## Heme-binding protein 2 (hebp2) in Danio rerio

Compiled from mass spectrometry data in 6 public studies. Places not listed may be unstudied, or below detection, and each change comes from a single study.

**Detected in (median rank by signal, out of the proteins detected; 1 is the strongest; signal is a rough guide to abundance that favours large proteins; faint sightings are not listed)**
- larva: no. 1500 of 6000 (1 study)
- liver: no. 2000 of 5200 (1 study)
- PAC2 cells: no. 2600 of 6400 (1 study)
- sperm: no. 2200 of 4700 (1 study)
- atrium: no. 2500 of 5300 (1 study)
- larval trunk: no. 2800 of 5700 (1 study)
- ventricle: no. 2900 of 5000 (1 study)

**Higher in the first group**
- zebrafish PAC2 embryonic cell line cultured cells; day 18 (early stationary phase) vs day 7 (mid-exponential phase): 3.3-fold (n=3)

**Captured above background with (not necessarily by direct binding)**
- BONCAT (DBCO-agarose click) pull-downs from whole zebrafish larvae; AHA-labeled (4 mM, 48 h) vs unlabeled control: 4.2-fold (n=3)
- BONCAT (DBCO-agarose click) pull-downs from whole zebrafish larvae; AHA-labeled (12 h, day) vs unlabeled control: quantified only in AHA day (n=3)